Title: APZ42_028677 (BTB domain-containing protein) in Daphnia magna [A0A164QAE5]

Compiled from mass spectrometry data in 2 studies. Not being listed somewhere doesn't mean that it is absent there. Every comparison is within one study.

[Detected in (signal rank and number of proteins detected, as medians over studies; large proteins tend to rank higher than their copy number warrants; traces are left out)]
  gut: no. 710 of 5000 (1 study)
  whole body: no. 1200 of 4400 (1 study)
  whole organism: no. 1600 of 2300 (1 study)